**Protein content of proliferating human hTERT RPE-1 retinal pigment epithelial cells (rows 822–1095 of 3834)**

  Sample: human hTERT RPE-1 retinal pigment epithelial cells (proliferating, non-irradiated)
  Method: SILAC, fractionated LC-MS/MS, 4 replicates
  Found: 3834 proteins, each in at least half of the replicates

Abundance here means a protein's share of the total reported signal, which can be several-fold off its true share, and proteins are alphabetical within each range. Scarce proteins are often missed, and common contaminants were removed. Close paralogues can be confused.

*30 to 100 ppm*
{"gene": "ABCF1", "accession": "Q8NE71", "protein name": "ATP-binding cassette sub-family F member 1"}
{"gene": "AHSA1", "accession": "O95433", "protein name": "Activator of 90 kDa heat shock protein ATPase homolog 1"}
{"gene": "AIP", "accession": "O00170", "protein name": "AH receptor-interacting protein"}
{"gene": "AP1B1", "accession": "Q10567", "protein name": "AP-1 complex subunit beta-1"}
{"gene": "AP2M1", "accession": "Q96CW1", "protein name": "AP-2 complex subunit mu"}
{"gene": "API5", "accession": "Q9BZZ5", "protein name": "Apoptosis inhibitor 5"}
{"gene": "ARCN1", "accession": "P48444", "protein name": "Coatomer subunit delta"}
{"gene": "ARHGAP18", "accession": "Q8N392", "protein name": "Rho GTPase-activating protein 18"}
{"gene": "ARPC1B", "accession": "O15143", "protein name": "Actin-related protein 2/3 complex subunit 1B"}
{"gene": "ARPC5L", "accession": "Q9BPX5", "protein name": "Actin-related protein 2/3 complex subunit 5-like protein"}
{"gene": "ASNS", "accession": "P08243", "protein name": "Asparagine synthetase [glutamine-hydrolyzing]"}
{"gene": "ATAD3A", "accession": "Q9NVI7", "protein name": "ATPase family AAA domain-containing protein 3A"}
{"gene": "ATP2B4", "accession": "P23634", "protein name": "Plasma membrane calcium-transporting ATPase 4"}
{"gene": "ATXN2L", "accession": "Q8WWM7", "protein name": "Ataxin-2-like protein"}
{"gene": "BAG3", "accession": "O95817", "protein name": "BAG family molecular chaperone regulator 3"}
{"gene": "BASP1", "accession": "P80723", "protein name": "Brain acid soluble protein 1"}
{"gene": "BCLAF1", "accession": "Q9NYF8", "protein name": "Bcl-2-associated transcription factor 1"}
{"gene": "BUB3", "accession": "O43684", "protein name": "Mitotic checkpoint protein BUB3"}
{"gene": "BZW2", "accession": "Q9Y6E2", "protein name": "eIF5-mimic protein 1"}
{"gene": "C12orf57", "accession": "Q99622", "protein name": "Protein C10"}
{"gene": "CACYBP", "accession": "Q9HB71", "protein name": "Calcyclin-binding protein"}
{"gene": "CAMK1D", "accession": "Q8IU85", "protein name": "Calcium/calmodulin-dependent protein kinase type 1D"}
{"gene": "CAP2", "accession": "P40123", "protein name": "Adenylyl cyclase-associated protein 2"}
{"gene": "CAST", "accession": "P20810", "protein name": "Calpastatin"}
{"gene": "CAVIN1", "accession": "Q6NZI2", "protein name": "Caveolae-associated protein 1"}
{"gene": "CBR3", "accession": "O75828", "protein name": "Carbonyl reductase [NADPH] 3"}
{"gene": "CBX1", "accession": "P83916", "protein name": "Chromobox protein homolog 1"}
{"gene": "CBX5", "accession": "P45973", "protein name": "Chromobox protein homolog 5"}
{"gene": "CCN1", "accession": "O00622", "protein name": "CCN family member 1"}
{"gene": "CD151", "accession": "P48509", "protein name": "CD151 antigen"}
{"gene": "CD81", "accession": "P60033", "protein name": "CD81 antigen"}
{"gene": "CDC5L", "accession": "Q99459", "protein name": "Cell division cycle 5-like protein"}
{"gene": "CDK1", "accession": "P06493", "protein name": "Cyclin-dependent kinase 1"}
{"gene": "CDV3", "accession": "Q9UKY7", "protein name": "Protein CDV3 homolog"}
{"gene": "CHD4", "accession": "Q14839", "protein name": "Chromodomain-helicase-DNA-binding protein 4"}
{"gene": "CIAO1", "accession": "O76071", "protein name": "Probable cytosolic iron-sulfur protein assembly protein CIAO1"}
{"gene": "COPS2", "accession": "P61201", "protein name": "COP9 signalosome complex subunit 2"}
{"gene": "COX4I1", "accession": "P13073", "protein name": "Cytochrome c oxidase subunit 4 isoform 1, mitochondrial"}
{"gene": "CPOX", "accession": "P36551", "protein name": "Oxygen-dependent coproporphyrinogen-III oxidase, mitochondrial"}
{"gene": "CRYZ", "accession": "Q08257", "protein name": "Quinone oxidoreductase"}
{"gene": "CSK", "accession": "P41240", "protein name": "Tyrosine-protein kinase CSK"}
{"gene": "CSNK2B", "accession": "P67870", "protein name": "Casein kinase II subunit beta"}
{"gene": "CSTF2", "accession": "P33240", "protein name": "Cleavage stimulation factor subunit 2"}
{"gene": "CYFIP1", "accession": "Q7L576", "protein name": "Cytoplasmic FMR1-interacting protein 1"}
{"gene": "DAB2", "accession": "P98082", "protein name": "Disabled homolog 2"}
{"gene": "DCBLD2", "accession": "Q96PD2", "protein name": "Discoidin, CUB and LCCL domain-containing protein 2"}
{"gene": "DENR", "accession": "O43583", "protein name": "Density-regulated protein"}
{"gene": "DHX15", "accession": "O43143", "protein name": "ATP-dependent RNA helicase DHX15"}
{"gene": "DIS3", "accession": "Q9Y2L1", "protein name": "Exosome complex exonuclease RRP44"}
{"gene": "DLST", "accession": "P36957", "protein name": "Dihydrolipoyllysine-residue succinyltransferase component of 2-oxoglutarate dehydrogenase complex, mitochondrial"}
{"gene": "DNAJB1", "accession": "P25685", "protein name": "DnaJ homolog subfamily B member 1"}
{"gene": "DNAJC8", "accession": "O75937", "protein name": "DnaJ homolog subfamily C member 8"}
{"gene": "DNM2", "accession": "P50570", "protein name": "Dynamin-2"}
{"gene": "DNMBP", "accession": "Q6XZF7", "protein name": "Dynamin-binding protein"}
{"gene": "DOCK7", "accession": "Q96N67", "protein name": "Dedicator of cytokinesis protein 7"}
{"gene": "DOHH", "accession": "Q9BU89", "protein name": "Deoxyhypusine hydroxylase"}
{"gene": "DRAP1", "accession": "Q14919", "protein name": "Dr1-associated corepressor"}
{"gene": "DRG1", "accession": "Q9Y295", "protein name": "Developmentally-regulated GTP-binding protein 1"}
{"gene": "DUT", "accession": "P33316", "protein name": "Deoxyuridine 5'-triphosphate nucleotidohydrolase, mitochondrial"}
{"gene": "DYNC1LI2", "accession": "O43237", "protein name": "Cytoplasmic dynein 1 light intermediate chain 2"}
{"gene": "ECE1", "accession": "P42892", "protein name": "Endothelin-converting enzyme 1"}
{"gene": "EEF1E1", "accession": "O43324", "protein name": "Eukaryotic translation elongation factor 1 epsilon-1"}
{"gene": "EHD2", "accession": "Q9NZN4", "protein name": "EH domain-containing protein 2"}
{"gene": "EIF3E", "accession": "P60228", "protein name": "Eukaryotic translation initiation factor 3 subunit E"}
{"gene": "EIF4A3", "accession": "P38919", "protein name": "Eukaryotic initiation factor 4A-III"}
{"gene": "EIF4B", "accession": "P23588", "protein name": "Eukaryotic translation initiation factor 4B"}
{"gene": "EIF4G2", "accession": "P78344", "protein name": "Eukaryotic translation initiation factor 4 gamma 2"}
{"gene": "ELAVL1", "accession": "Q15717", "protein name": "ELAV-like protein 1"}
{"gene": "EMC1", "accession": "Q8N766", "protein name": "ER membrane protein complex subunit 1"}
{"gene": "EMG1", "accession": "Q92979", "protein name": "Ribosomal RNA small subunit methyltransferase NEP1"}
{"gene": "EPB41L2", "accession": "O43491", "protein name": "Band 4.1-like protein 2"}
{"gene": "EPB41L3", "accession": "Q9Y2J2", "protein name": "Band 4.1-like protein 3"}
{"gene": "ERBIN", "accession": "Q96RT1", "protein name": "Erbin"}
{"gene": "ERC1", "accession": "Q8IUD2", "protein name": "ELKS/Rab6-interacting/CAST family member 1"}
{"gene": "ERLIN2", "accession": "O94905", "protein name": "Erlin-2"}
{"gene": "ERO1A", "accession": "Q96HE7", "protein name": "ERO1-like protein alpha"}
{"gene": "ETFA", "accession": "P13804", "protein name": "Electron transfer flavoprotein subunit alpha, mitochondrial"}
{"gene": "ETFB", "accession": "P38117", "protein name": "Electron transfer flavoprotein subunit beta"}
{"gene": "FAM98A", "accession": "Q8NCA5", "protein name": "Protein FAM98A"}
{"gene": "FARSB", "accession": "Q9NSD9", "protein name": "Phenylalanine--tRNA ligase beta subunit"}
{"gene": "FBL", "accession": "P22087", "protein name": "rRNA 2'-O-methyltransferase fibrillarin"}
{"gene": "FDPS", "accession": "P14324", "protein name": "Farnesyl pyrophosphate synthase"}
{"gene": "FECH", "accession": "P22830", "protein name": "Ferrochelatase, mitochondrial"}
{"gene": "FEN1", "accession": "P39748", "protein name": "Flap endonuclease 1"}
{"gene": "FERMT2", "accession": "Q96AC1", "protein name": "Fermitin family homolog 2"}
{"gene": "FGD4", "accession": "Q96M96", "protein name": "FYVE, RhoGEF and PH domain-containing protein 4"}
{"gene": "FHIP2A", "accession": "Q5W0V3", "protein name": "FHF complex subunit HOOK interacting protein 2A"}
{"gene": "FKBP10", "accession": "Q96AY3", "protein name": "Peptidyl-prolyl cis-trans isomerase FKBP10"}
{"gene": "FLII", "accession": "Q13045", "protein name": "Protein flightless-1 homolog"}
{"gene": "FLOT1", "accession": "O75955", "protein name": "Flotillin-1"}
{"gene": "FMC1/LUC7L2", "accession": "Q96HJ9", "protein name": "Protein FMC1 homolog"}
{"gene": "FNDC3B", "accession": "Q53EP0", "protein name": "Fibronectin type III domain-containing protein 3B"}
{"gene": "G3BP2", "accession": "Q9UN86", "protein name": "Ras GTPase-activating protein-binding protein 2"}
{"gene": "GFM1", "accession": "Q96RP9", "protein name": "Elongation factor G, mitochondrial"}
{"gene": "GLRX", "accession": "P35754", "protein name": "Glutaredoxin-1"}
{"gene": "GMPPB", "accession": "Q9Y5P6", "protein name": "Mannose-1-phosphate guanylyltransferase catalytic subunit beta"}
{"gene": "GNB1", "accession": "P62873", "protein name": "Guanine nucleotide-binding protein G(I)/G(S)/G(T) subunit beta-1"}
{"gene": "GNE", "accession": "Q9Y223", "protein name": "Bifunctional UDP-N-acetylglucosamine 2-epimerase/N-acetylmannosamine kinase"}
{"gene": "GNS", "accession": "P15586", "protein name": "N-acetylglucosamine-6-sulfatase"}
{"gene": "GOLGA4", "accession": "Q13439", "protein name": "Golgin subfamily A member 4"}
{"gene": "GOLGB1", "accession": "Q14789", "protein name": "Golgin subfamily B member 1"}
{"gene": "GPD2", "accession": "P43304", "protein name": "Glycerol-3-phosphate dehydrogenase, mitochondrial"}
{"gene": "GPS1", "accession": "Q13098", "protein name": "COP9 signalosome complex subunit 1"}
{"gene": "GPX1", "accession": "P07203", "protein name": "Glutathione peroxidase 1"}
{"gene": "GRSF1", "accession": "Q12849", "protein name": "G-rich sequence factor 1"}
{"gene": "GSN", "accession": "P06396", "protein name": "Gelsolin"}
{"gene": "GSR", "accession": "P00390", "protein name": "Glutathione reductase, mitochondrial"}
{"gene": "HACD3", "accession": "Q9P035", "protein name": "Very-long-chain (3R)-3-hydroxyacyl-CoA dehydratase 3"}
{"gene": "HAT1", "accession": "O14929", "protein name": "Histone acetyltransferase type B catalytic subunit"}
{"gene": "HBS1L", "accession": "Q9Y450", "protein name": "HBS1-like protein"}
{"gene": "HNRNPF", "accession": "P52597", "protein name": "Heterogeneous nuclear ribonucleoprotein F"}
{"gene": "HP1BP3", "accession": "Q5SSJ5", "protein name": "Heterochromatin protein 1-binding protein 3"}
{"gene": "HPRT1", "accession": "P00492", "protein name": "Hypoxanthine-guanine phosphoribosyltransferase"}
{"gene": "HSDL2", "accession": "Q6YN16", "protein name": "Hydroxysteroid dehydrogenase-like protein 2"}
{"gene": "IDE", "accession": "P14735", "protein name": "Insulin-degrading enzyme"}
{"gene": "IGFBP7", "accession": "Q16270", "protein name": "Insulin-like growth factor-binding protein 7"}
{"gene": "IMPA1", "accession": "P29218", "protein name": "Inositol monophosphatase 1"}
{"gene": "INF2", "accession": "Q27J81", "protein name": "Inverted formin-2"}
{"gene": "IPO4", "accession": "Q8TEX9", "protein name": "Importin-4"}
{"gene": "IPO9", "accession": "Q96P70", "protein name": "Importin-9"}
{"gene": "IRF2BPL", "accession": "Q9H1B7", "protein name": "Probable E3 ubiquitin-protein ligase IRF2BPL"}
{"gene": "IWS1", "accession": "Q96ST2", "protein name": "Protein IWS1 homolog"}
{"gene": "KPNA3", "accession": "O00505", "protein name": "Importin subunit alpha-4"}
{"gene": "KPNA4", "accession": "O00629", "protein name": "Importin subunit alpha-3"}
{"gene": "LAMP1", "accession": "P11279", "protein name": "Lysosome-associated membrane glycoprotein 1"}
{"gene": "LANCL1", "accession": "O43813", "protein name": "Glutathione S-transferase LANCL1"}
{"gene": "LETM1", "accession": "O95202", "protein name": "Mitochondrial proton/calcium exchanger protein"}
{"gene": "LGALS3", "accession": "P17931", "protein name": "Galectin-3"}
{"gene": "LIMA1", "accession": "Q9UHB6", "protein name": "LIM domain and actin-binding protein 1"}
{"gene": "LIMCH1", "accession": "Q9UPQ0", "protein name": "LIM and calponin homology domains-containing protein 1"}
{"gene": "LRRC47", "accession": "Q8N1G4", "protein name": "Leucine-rich repeat-containing protein 47"}
{"gene": "MACROH2A1", "accession": "O75367", "protein name": "Core histone macro-H2A.1"}
{"gene": "MAN2A1", "accession": "Q16706", "protein name": "Alpha-mannosidase 2"}
{"gene": "MAP2K1", "accession": "Q02750", "protein name": "Dual specificity mitogen-activated protein kinase kinase 1"}
{"gene": "MAP2K2", "accession": "P36507", "protein name": "Dual specificity mitogen-activated protein kinase kinase 2"}
{"gene": "MAPK1", "accession": "P28482", "protein name": "Mitogen-activated protein kinase 1"}
{"gene": "MAT2B", "accession": "Q9NZL9", "protein name": "Methionine adenosyltransferase 2 subunit beta"}
{"gene": "MAVS", "accession": "Q7Z434", "protein name": "Mitochondrial antiviral-signaling protein"}
{"gene": "MBNL1", "accession": "Q9NR56", "protein name": "Muscleblind-like protein 1"}
{"gene": "MBOAT7", "accession": "Q96N66", "protein name": "Membrane-bound acylglycerophosphatidylinositol O-acyltransferase MBOAT7"}
{"gene": "MEAK7", "accession": "Q6P9B6", "protein name": "MTOR-associated protein MEAK7"}
{"gene": "MIF", "accession": "P14174", "protein name": "Macrophage migration inhibitory factor"}
{"gene": "MOGS", "accession": "Q13724", "protein name": "Mannosyl-oligosaccharide glucosidase"}
{"gene": "MOV10", "accession": "Q9HCE1", "protein name": "Helicase MOV-10"}
{"gene": "MSH2", "accession": "P43246", "protein name": "DNA mismatch repair protein Msh2"}
{"gene": "MTDH", "accession": "Q86UE4", "protein name": "Protein LYRIC"}
{"gene": "MTREX", "accession": "P42285", "protein name": "Exosome RNA helicase MTR4"}
{"gene": "MYEF2", "accession": "Q9P2K5", "protein name": "Myelin expression factor 2"}
{"gene": "MYG1", "accession": "Q9HB07", "protein name": "MYG1 exonuclease"}
{"gene": "NAGK", "accession": "Q9UJ70", "protein name": "N-acetyl-D-glucosamine kinase"}
{"gene": "NAPA", "accession": "P54920", "protein name": "Alpha-soluble NSF attachment protein"}
{"gene": "NCKAP1", "accession": "Q9Y2A7", "protein name": "Nck-associated protein 1"}
{"gene": "NDUFA8", "accession": "P51970", "protein name": "NADH dehydrogenase [ubiquinone] 1 alpha subcomplex subunit 8"}
{"gene": "NDUFB10", "accession": "O96000", "protein name": "NADH dehydrogenase [ubiquinone] 1 beta subcomplex subunit 10"}
{"gene": "NDUFV2", "accession": "P19404", "protein name": "NADH dehydrogenase [ubiquinone] flavoprotein 2, mitochondrial"}
{"gene": "NEK7", "accession": "Q8TDX7", "protein name": "Serine/threonine-protein kinase Nek7"}
{"gene": "NEXN", "accession": "Q0ZGT2", "protein name": "Nexilin"}
{"gene": "NHLRC2", "accession": "Q8NBF2", "protein name": "NHL repeat-containing protein 2"}
{"gene": "NIP7", "accession": "Q9Y221", "protein name": "60S ribosome subunit biogenesis protein NIP7 homolog"}
{"gene": "NNT", "accession": "Q13423", "protein name": "NAD(P) transhydrogenase, mitochondrial"}
{"gene": "NOL11", "accession": "Q9H8H0", "protein name": "Nucleolar protein 11"}
{"gene": "NOP58", "accession": "Q9Y2X3", "protein name": "Nucleolar protein 58"}
{"gene": "NPM3", "accession": "O75607", "protein name": "Nucleoplasmin-3"}
{"gene": "NSUN2", "accession": "Q08J23", "protein name": "RNA cytosine C(5)-methyltransferase NSUN2"}
{"gene": "NUDC", "accession": "Q9Y266", "protein name": "Nuclear migration protein nudC"}
{"gene": "NUP155", "accession": "O75694", "protein name": "Nuclear pore complex protein Nup155"}
{"gene": "NUP98", "accession": "P52948", "protein name": "Nuclear pore complex protein Nup98-Nup96"}
{"gene": "OCIAD1", "accession": "Q9NX40", "protein name": "OCIA domain-containing protein 1"}
{"gene": "OGDH", "accession": "Q02218", "protein name": "2-oxoglutarate dehydrogenase complex component E1"}
{"gene": "OSBP", "accession": "P22059", "protein name": "Oxysterol-binding protein 1"}
{"gene": "OTUB1", "accession": "Q96FW1", "protein name": "Ubiquitin thioesterase OTUB1"}
{"gene": "OXSR1", "accession": "O95747", "protein name": "Serine/threonine-protein kinase OSR1"}
{"gene": "PALM2AKAP2", "accession": "Q9Y2D5", "protein name": "PALM2-AKAP2 fusion protein"}
{"gene": "PAPSS1", "accession": "O43252", "protein name": "Bifunctional 3'-phosphoadenosine 5'-phosphosulfate synthase 1"}
{"gene": "PARP4", "accession": "Q9UKK3", "protein name": "Protein mono-ADP-ribosyltransferase PARP4"}
{"gene": "PES1", "accession": "O00541", "protein name": "Pescadillo homolog"}
{"gene": "PFKM", "accession": "P08237", "protein name": "ATP-dependent 6-phosphofructokinase, muscle type"}
{"gene": "PGM1", "accession": "P36871", "protein name": "Phosphoglucomutase-1"}
{"gene": "PGM2", "accession": "Q96G03", "protein name": "Phosphopentomutase"}
{"gene": "PGRMC2", "accession": "O15173", "protein name": "Membrane-associated progesterone receptor component 2"}
{"gene": "PKP2", "accession": "Q99959", "protein name": "Plakophilin-2"}
{"gene": "PLOD1", "accession": "Q02809", "protein name": "Procollagen-lysine,2-oxoglutarate 5-dioxygenase 1"}
{"gene": "PNPT1", "accession": "Q8TCS8", "protein name": "Polyribonucleotide nucleotidyltransferase 1, mitochondrial"}
{"gene": "PPA2", "accession": "Q9H2U2", "protein name": "Inorganic pyrophosphatase 2, mitochondrial"}
{"gene": "PPM1G", "accession": "O15355", "protein name": "Protein phosphatase 1G"}
{"gene": "PPP1R7", "accession": "Q15435", "protein name": "Protein phosphatase 1 regulatory subunit 7"}
{"gene": "PPP2CA", "accession": "P67775", "protein name": "Serine/threonine-protein phosphatase 2A catalytic subunit alpha isoform"}
{"gene": "PRDX5", "accession": "P30044", "protein name": "Peroxiredoxin-5, mitochondrial"}
{"gene": "PRMT5", "accession": "O14744", "protein name": "Protein arginine N-methyltransferase 5"}
{"gene": "PRPF19", "accession": "Q9UMS4", "protein name": "Pre-mRNA-processing factor 19"}
{"gene": "PRRC2C", "accession": "Q9Y520", "protein name": "Protein PRRC2C"}
{"gene": "PSMA2", "accession": "P25787", "protein name": "Proteasome subunit alpha type-2"}
{"gene": "PSMA3", "accession": "P25788", "protein name": "Proteasome subunit alpha type-3"}
{"gene": "PSMB4", "accession": "P28070", "protein name": "Proteasome subunit beta type-4"}
{"gene": "PSMB5", "accession": "P28074", "protein name": "Proteasome subunit beta type-5"}
{"gene": "PSMD1", "accession": "Q99460", "protein name": "26S proteasome non-ATPase regulatory subunit 1"}
{"gene": "PSMD10", "accession": "O75832", "protein name": "26S proteasome non-ATPase regulatory subunit 10"}
{"gene": "PSMD7", "accession": "P51665", "protein name": "26S proteasome non-ATPase regulatory subunit 7"}
{"gene": "PSMD9", "accession": "O00233", "protein name": "26S proteasome non-ATPase regulatory subunit 9"}
{"gene": "PSME1", "accession": "Q06323", "protein name": "Proteasome activator complex subunit 1"}
{"gene": "PXN", "accession": "P49023", "protein name": "Paxillin"}
{"gene": "RAB5C", "accession": "P51148", "protein name": "Ras-related protein Rab-5C"}
{"gene": "RCC2", "accession": "Q9P258", "protein name": "Protein RCC2"}
{"gene": "RELA", "accession": "Q04206", "protein name": "Transcription factor p65"}
{"gene": "ROCK2", "accession": "O75116", "protein name": "Rho-associated protein kinase 2"}
{"gene": "RPA2", "accession": "P15927", "protein name": "Replication protein A 32 kDa subunit"}
{"gene": "RPL19", "accession": "P84098", "protein name": "Large ribosomal subunit protein eL19"}
{"gene": "RPL26", "accession": "P61254", "protein name": "Large ribosomal subunit protein uL24"}
{"gene": "RPL7A", "accession": "P62424", "protein name": "Large ribosomal subunit protein eL8"}
{"gene": "RPN1", "accession": "P04843", "protein name": "Dolichyl-diphosphooligosaccharide--protein glycosyltransferase subunit 1"}
{"gene": "RPS23", "accession": "P62266", "protein name": "Small ribosomal subunit protein uS12"}
{"gene": "RTRAF", "accession": "Q9Y224", "protein name": "RNA transcription, translation and transport factor protein"}
{"gene": "SACM1L", "accession": "Q9NTJ5", "protein name": "Phosphatidylinositol-3-phosphatase SAC1"}
{"gene": "SAR1A", "accession": "Q9NR31", "protein name": "Small COPII coat GTPase SAR1A"}
{"gene": "SARS1", "accession": "P49591", "protein name": "Serine--tRNA ligase, cytoplasmic"}
{"gene": "SBDS", "accession": "Q9Y3A5", "protein name": "Ribosome maturation protein SBDS"}
{"gene": "SDCBP", "accession": "O00560", "protein name": "Syntenin-1"}
{"gene": "SDHA", "accession": "P31040", "protein name": "Succinate dehydrogenase [ubiquinone] flavoprotein subunit, mitochondrial"}
{"gene": "SDHB", "accession": "P21912", "protein name": "Succinate dehydrogenase [ubiquinone] iron-sulfur subunit, mitochondrial"}
{"gene": "SEC23IP", "accession": "Q9Y6Y8", "protein name": "SEC23-interacting protein"}
{"gene": "SERPINE1", "accession": "P05121", "protein name": "Plasminogen activator inhibitor 1"}
{"gene": "SH3GL1", "accession": "Q99961", "protein name": "Endophilin-A2"}
{"gene": "SLC25A24", "accession": "Q6NUK1", "protein name": "Mitochondrial adenyl nucleotide antiporter SLC25A24"}
{"gene": "SLC25A5", "accession": "P05141", "protein name": "ADP/ATP translocase 2"}
{"gene": "SLIRP", "accession": "Q9GZT3", "protein name": "SRA stem-loop-interacting RNA-binding protein, mitochondrial"}
{"gene": "SLK", "accession": "Q9H2G2", "protein name": "STE20-like serine/threonine-protein kinase"}
{"gene": "SMC1A", "accession": "Q14683", "protein name": "Structural maintenance of chromosomes protein 1A"}
{"gene": "SMC2", "accession": "O95347", "protein name": "Structural maintenance of chromosomes protein 2"}
{"gene": "SMU1", "accession": "Q2TAY7", "protein name": "WD40 repeat-containing protein SMU1"}
{"gene": "SNRPB/SNRPN", "accession": "P14678", "protein name": "Small nuclear ribonucleoprotein-associated proteins B and B'"}
{"gene": "SNX1", "accession": "Q13596", "protein name": "Sorting nexin-1"}
{"gene": "SPAG9", "accession": "O60271", "protein name": "C-Jun-amino-terminal kinase-interacting protein 4"}
{"gene": "SPATS2L", "accession": "Q9NUQ6", "protein name": "SPATS2-like protein"}
{"gene": "SPCS2", "accession": "Q15005", "protein name": "Signal peptidase complex subunit 2"}
{"gene": "SRP72", "accession": "O76094", "protein name": "Signal recognition particle subunit SRP72"}
{"gene": "SRPRA", "accession": "P08240", "protein name": "Signal recognition particle receptor subunit alpha"}
{"gene": "SRRT", "accession": "Q9BXP5", "protein name": "Serrate RNA effector molecule homolog"}
{"gene": "SRSF1", "accession": "Q07955", "protein name": "Serine/arginine-rich splicing factor 1"}
{"gene": "SRSF6", "accession": "Q13247", "protein name": "Serine/arginine-rich splicing factor 6"}
{"gene": "STAT1", "accession": "P42224", "protein name": "Signal transducer and activator of transcription 1-alpha/beta"}
{"gene": "STAT3", "accession": "P40763", "protein name": "Signal transducer and activator of transcription 3"}
{"gene": "STAU1", "accession": "O95793", "protein name": "Double-stranded RNA-binding protein Staufen homolog 1"}
{"gene": "STOML2", "accession": "Q9UJZ1", "protein name": "Stomatin-like protein 2, mitochondrial"}
{"gene": "STT3A", "accession": "P46977", "protein name": "Dolichyl-diphosphooligosaccharide--protein glycosyltransferase subunit STT3A"}
{"gene": "SYAP1", "accession": "Q96A49", "protein name": "Synapse-associated protein 1"}
{"gene": "SYNE1", "accession": "Q8NF91", "protein name": "Nesprin-1"}
{"gene": "TBCB", "accession": "Q99426", "protein name": "Tubulin-folding cofactor B"}
{"gene": "THOP1", "accession": "P52888", "protein name": "Thimet oligopeptidase"}
{"gene": "THRAP3", "accession": "Q9Y2W1", "protein name": "Thyroid hormone receptor-associated protein 3"}
{"gene": "THY1", "accession": "P04216", "protein name": "Thy-1 membrane glycoprotein"}
{"gene": "TICAM2/TMED7", "accession": "Q86XR7", "protein name": "TIR domain-containing adapter molecule 2"}
{"gene": "TJP1", "accession": "Q07157", "protein name": "Tight junction protein 1"}
{"gene": "TLR10", "accession": "Q9BXR5", "protein name": "Toll-like receptor 10"}
{"gene": "TM9SF3", "accession": "Q9HD45", "protein name": "Transmembrane 9 superfamily member 3"}
{"gene": "TMED9", "accession": "Q9BVK6", "protein name": "Transmembrane emp24 domain-containing protein 9"}
{"gene": "TMEM33", "accession": "P57088", "protein name": "Transmembrane protein 33"}
{"gene": "TMOD3", "accession": "Q9NYL9", "protein name": "Tropomodulin-3"}
{"gene": "TNKS1BP1", "accession": "Q9C0C2", "protein name": "182 kDa tankyrase-1-binding protein"}
{"gene": "TOR1AIP2", "accession": "Q8NFQ8", "protein name": "Torsin-1A-interacting protein 2"}
{"gene": "TP53BP1", "accession": "Q12888", "protein name": "TP53-binding protein 1"}
{"gene": "TRAP1", "accession": "Q12931", "protein name": "Heat shock protein 75 kDa, mitochondrial"}
{"gene": "TRIM25", "accession": "Q14258", "protein name": "E3 ubiquitin/ISG15 ligase TRIM25"}
{"gene": "TRIP6", "accession": "Q15654", "protein name": "Thyroid receptor-interacting protein 6"}
{"gene": "TXNL1", "accession": "O43396", "protein name": "Thioredoxin-like protein 1"}
{"gene": "TYMS", "accession": "P04818", "protein name": "Thymidylate synthase"}
{"gene": "UBA6", "accession": "A0AVT1", "protein name": "Ubiquitin-like modifier-activating enzyme 6"}
{"gene": "UGGT2", "accession": "Q9NYU1", "protein name": "UDP-glucose:glycoprotein glucosyltransferase 2"}
{"gene": "UNC45A", "accession": "Q9H3U1", "protein name": "Protein unc-45 homolog A"}
{"gene": "UQCRH", "accession": "P07919", "protein name": "Cytochrome b-c1 complex subunit 6, mitochondrial"}
{"gene": "USP7", "accession": "Q93009", "protein name": "Ubiquitin carboxyl-terminal hydrolase 7"}
{"gene": "VAPB", "accession": "O95292", "protein name": "Vesicle-associated membrane protein-associated protein B/C"}
{"gene": "VAT1", "accession": "Q99536", "protein name": "Synaptic vesicle membrane protein VAT-1 homolog"}
{"gene": "VPS4B", "accession": "O75351", "protein name": "Vacuolar protein sorting-associated protein 4B"}
{"gene": "ZMPSTE24", "accession": "O75844", "protein name": "CAAX prenyl protease 1 homolog"}